Title: C07G3.10, Fatty-acid and retinol-binding protein 1, Caenorhabditis elegans

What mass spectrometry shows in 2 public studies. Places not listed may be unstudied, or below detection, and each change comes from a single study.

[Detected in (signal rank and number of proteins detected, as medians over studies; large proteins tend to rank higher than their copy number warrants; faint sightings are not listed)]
• dauer larva: #1800 of 3100 (1 study)

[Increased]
• whole L1 larvae of Caenorhabditis elegans lin-52(n771) mutants | UV-B (60 mJ/cm2, 6 h) vs mock treatment | 4.2x (n=5)

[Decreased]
• whole daf-2(e1370) mutant Caenorhabditis elegans larvae | L3 larvae (exiting dauer) vs dauer larvae | quantified only in dauer (n=3)